Pre-mRNA-splicing factor brr2 (brr2), Schizosaccharomyces pombe

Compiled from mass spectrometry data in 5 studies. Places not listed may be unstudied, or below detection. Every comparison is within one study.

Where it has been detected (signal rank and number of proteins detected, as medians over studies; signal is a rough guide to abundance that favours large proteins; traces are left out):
- cultured cells	#790 of 2400 (3 studies, 330 to 1300)

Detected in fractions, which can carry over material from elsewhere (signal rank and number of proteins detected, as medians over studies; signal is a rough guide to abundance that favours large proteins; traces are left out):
- cultured cells, culture medium	#600 of 2800 (1 study)

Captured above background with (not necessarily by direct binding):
- anti-GFP pull-downs from Schizosaccharomyces pombe cells; Epe1-GFP pull-down vs untagged control: 2.7-fold (n=3)